## TG 12:0_15:0_18:3

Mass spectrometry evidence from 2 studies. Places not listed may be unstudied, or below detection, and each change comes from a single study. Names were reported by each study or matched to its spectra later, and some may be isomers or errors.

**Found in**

white adipose tissue (Homo sapiens)  1 study
blood plasma (Rattus norvegicus)  1 study

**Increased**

after meal vs before meal, high-fat diet — blood plasma of rats fed a high-fat diet — 4.9x (n=10)

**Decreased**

high-fat diet vs low-fat control diet, before meal — blood plasma of rats fed a high-fat diet vs blood plasma of rats fed a low-fat control diet — 3.1x (n=10)